Title: ATG3, Autophagy related 3, Canis lupus [F1PJ26]

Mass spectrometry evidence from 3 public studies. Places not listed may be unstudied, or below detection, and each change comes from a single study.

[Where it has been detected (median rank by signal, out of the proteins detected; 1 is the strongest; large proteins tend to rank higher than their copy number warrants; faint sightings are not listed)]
• endothelial colony-forming cells [rank 1800 of 7200 (1 study)]

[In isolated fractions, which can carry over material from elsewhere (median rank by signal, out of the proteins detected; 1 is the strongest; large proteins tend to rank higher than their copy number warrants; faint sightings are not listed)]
• distal colon, mucus [rank 1100 of 3600 (1 study)]

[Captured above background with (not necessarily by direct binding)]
• Pals1-APEX2-EGFP with H2O2 (0 min) vs no-peroxide control [streptavidin pull-downs of APEX2 proximity-labelled proteins from MDCK-II cells]: quantified only in Pals1 0 min (n=3)